**BT_0603, PS_pyruv_trans domain-containing protein in Bacteroides thetaiotaomicron**

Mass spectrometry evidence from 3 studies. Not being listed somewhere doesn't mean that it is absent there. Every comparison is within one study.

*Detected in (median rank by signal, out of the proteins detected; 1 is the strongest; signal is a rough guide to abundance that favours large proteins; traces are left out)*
• cultured cells (Bacteroides thetaiotaomicron with Agathobacter rectalis) | no. 1100 of 2000 (1 study)
• cultured cells | no. 1100 of 2000 (1 study)

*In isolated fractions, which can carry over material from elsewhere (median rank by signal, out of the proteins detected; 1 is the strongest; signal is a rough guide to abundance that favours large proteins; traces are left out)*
• cultured cells, membranes | no. 810 of 3200 (1 study)

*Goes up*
• rokA deletion in ppGpp0 background vs ppGpp0 alone, in whole cells of Bacteroides thetaiotaomicron VPI-5482: 2x (n=6)

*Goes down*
• bamH deletion vs wild type, in total membrane fraction of Bacteroides thetaiotaomicron VPI-5482 cultured anaerobically in rich medium: 3.7x (n=3)